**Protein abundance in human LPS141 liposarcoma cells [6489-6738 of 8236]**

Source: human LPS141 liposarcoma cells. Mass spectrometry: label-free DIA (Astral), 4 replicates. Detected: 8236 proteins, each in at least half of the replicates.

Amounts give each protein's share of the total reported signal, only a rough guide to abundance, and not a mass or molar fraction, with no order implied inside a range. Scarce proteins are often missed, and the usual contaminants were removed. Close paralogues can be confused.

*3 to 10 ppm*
• ABCG2
• ABITRAM
• ACTMAP
• AKAP11
• AKTIP
• APOBEC3D
• ARHGAP9
• ARID4B
• ARSL
• ASRGL1
• ATAT1
• ATG4C
• AUH
• AZI2
• BAK1
• BCL9L
• BNIP3L
• CAAP1
• CCDC102A
• CCNL1
• CDC42EP2
• CENPK
• CENPP
• CEP250
• CEP63
• CFAP97
• CGN
• CHCHD1
• CHCHD7
• CHRAC1
• CIBAR1
• CIR1
• CLNS1A
• CLOCK
• CMPK2
• COA5
• COQ2
• COX17
• CTDNEP1
• CTPS2
• CTSS
• CUEDC1
• DDHD1
• DDHD2
• DECR2
• DHRS11
• DHRS3
• DKK3
• DNA2
• DNAJC10
• DPP7
• DRAM2
• DUSP9
• EEIG2
• ENTPD6
• ERAP1
• EYA4
• F8A1
• FASTKD3
• FBXO42
• FBXO5
• FBXW8
• FKBPL
• FPGT
• FURIN
• FYN
• FZD2
• GALNT10
• GMIP
• GPATCH2
• GPBP1L1
• GPRC5C
• GSE1
• GSKIP
• GTF3C6
• HACD1
• HAUS1
• HCLS1
• HEATR5A
• HEXIM2
• HIRA
• HOOK2
• HOXB9
• HRH1
• HSP90AB3P
• IFT22
• IGSF8
• ILRUN
• INPP4B
• INPP5B
• INTS15
• ISG20
• ITFG1
• ITPKA
• KAT2A
• KIFC3
• KLC3
• KLF13
• KLHL42
• KYAT1
• LMTK2
• LPCAT4
• LRIF1
• LRRC15
• LRRC45
• LTO1
• MAFK
• MAGI1
• MAP4K3
• MED7
• MET
• MGAT5
• MIS18BP1
• MTM1
• MYCBP
• MYEF2
• MYLK
• NAGPA
• NARF
• NBEAL1
• NBEAL2
• NBR1
• NDOR1
• NDUFAF5
• NFASC
• NFATC3
• NFIB
• NFYC
• NHSL2
• NKX2-1/NKX2-4
• NLRX1
• NOSTRIN
• NRP2
• OPHN1
• OTUD5
• PAN2
• PAN3
• PANK3
• PATZ1
• PAXIP1
• PBX2
• PDE5A
• PECR
• PEX1
• PEX13
• PHKA1
• PIGQ
• PKMYT1
• PLEKHG2
• PLXNA2
• PLXND1
• PMAIP1
• PMS1
• PMS2
• POC5
• POLG2
• POLM
• POLR3G
• POMT1
• PPFIA2
• PPP1R13B
• PTEN
• RAB11FIP2
• RAB3IL1
• RALGAPA1
• RALGPS2
• RASSF1
• RBCK1
• RBMS1
• RC3H2
• REPIN1
• RFLNB
• RILPL1
• RLF
• RLIM
• RNF31
• RNF5
• ROBO1
• RPUSD4
• RTKN
• SAPCD2
• SEC61A2
• SFMBT1
• SFXN2
• SGCD
• SH3D19
• SIK2
• SIRPA
• SLC22A8
• SLC25A28
• SLC25A44
• SLC35C1
• SMIM26
• SNX16
• SOX13
• SP110
• STAMBPL1
• STAT5B
• STK17B
• STK25
• STRADA
• TAF5L
• TAF9B
• TAGLN3
• TARBP1
• TBC1D20
• TBC1D30
• TCAF2
• TDG
• TEX2
• TFCP2L1
• TGFB2
• TLE1
• TMEM120B
• TMOD1
• TNRC18
• TPST2
• TRAF3
• TRAPPC9
• TRIM38
• TRPM4
• TUSC1
• TXNDC15
• UBE3B
• UBE3D
• UGCG
• USF1
• USP37
• USP40
• VPS13D
• WEE1
• WHR1
• WRAP73
• YBEY
• YY2
• ZBED1
• ZBTB2
• ZBTB38
• ZFHX4
• ZHX1
• ZNF146
• ZNF407
• ZNF532
• ZNF580
• ZNF581
• ZNF644
• ZNF654
• ZNF691
• ZNF800
• ZNF827